# Vibrio coralliilyticus OCN014 culture supernatant proteins: tssM2 deletion versus wild type

Vibrio coralliilyticus, a pathogen of corals and shellfish, has two type VI secretion systems. T6SS2 delivers toxins against eukaryotic cells and contributes to virulence in animal infection models. TssM is an inner-membrane component of the T6SS membrane complex, so deleting tssM2 inactivates T6SS2. Proteins secreted into salt-supplemented LB by strain OCN014 were collected from filtered supernatants and compared between the tssM2 mutant and the wild type.

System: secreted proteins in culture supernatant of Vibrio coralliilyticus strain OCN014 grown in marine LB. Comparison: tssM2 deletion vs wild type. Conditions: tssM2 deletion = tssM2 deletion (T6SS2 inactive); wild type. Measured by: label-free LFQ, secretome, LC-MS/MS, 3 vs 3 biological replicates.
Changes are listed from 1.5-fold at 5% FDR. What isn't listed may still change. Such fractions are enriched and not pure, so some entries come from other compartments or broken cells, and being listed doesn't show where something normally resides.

Of 1280 proteins compared, 5 were higher and 16 lower in “tssM2 deletion” than in “wild type”.

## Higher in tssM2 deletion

| id | name | fold | q |
| --- | --- | --- | --- |
| WP_038509598.1 | hypothetical protein | 1.9-fold | 0.01 |
| WP_040121867.1 | pullulanase-type alpha-1,6-glucosidase | 1.9-fold | 0.009 |
| WP_006961625.1 | hypothetical protein | 1.6-fold | 0.01 |
| WP_038511013.1 | DNRLRE domain-containing protein | 1.6-fold | 0.03 |
| WP_040121866.1 | NADPH-dependent 7-cyano-7-deazaguanine reductase QueF | 1.6-fold | 0.05 |

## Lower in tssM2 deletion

| id | protein name | fold | q |
| --- | --- | --- | --- |
| WP_040121922.1 | ABC transporter substrate-binding protein | 61-fold | 5e-05 |
| WP_006960006.1 | YopT-type cysteine protease domain-containing protein | 56-fold | 2e-05 |
| WP_006962090.1 | type VI secretion system tube protein Hcp | 26-fold | 3e-06 |
| WP_006957348.1 | hypothetical protein | 12-fold | 3e-06 |
| WP_038510863.1 | acetylneuraminate cytidylyltransferase | 9.2-fold | 0.009 |
| WP_038511668.1 | type VI secretion system tip protein TssI/VgrG | 8.4-fold | 2e-05 |
| WP_040121217.1 | ABC transporter substrate-binding protein | 3.5-fold | 0.009 |
| WP_021457154.1 | hypothetical protein | 3.3-fold | 0.009 |
| WP_019275648.1 | homogentisate 1,2-dioxygenase | 2-fold | 0.01 |
| WP_019275649.1 | 4-hydroxyphenylpyruvate dioxygenase | 1.9-fold | 0.009 |
| WP_040121552.1 | pyruvate dehydrogenase (acetyl-transferring) E1 component subunit alpha | 1.9-fold | 0.01 |
| WP_038511974.1 | fumarylacetoacetate hydrolase family protein | 1.6-fold | 0.02 |
| WP_006959389.1 | YbaB/EbfC family nucleoid-associated protein | 1.6-fold | 0.02 |
| WP_006962123.1 | amino acid ABC transporter substrate-binding protein | 1.5-fold | 0.02 |
| WP_006962136.1 | RNA chaperone ProQ | 1.5-fold | 0.05 |
| WP_006963222.1 | amidohydrolase | 1.5-fold | 0.02 |

Secretion of the T6SS2 structural proteins Hcp and VgrG is sharply reduced without TssM2, as expected for an assembly-defective system. Among the proteins that drop most are an ABC transporter substrate-binding protein, a YopT-type cysteine protease domain protein and a hypothetical protein, which are candidate T6SS2 cargo. Smaller decreases in cytoplasmic enzymes such as those of tyrosine breakdown may reflect differences in cell lysis rather than secretion.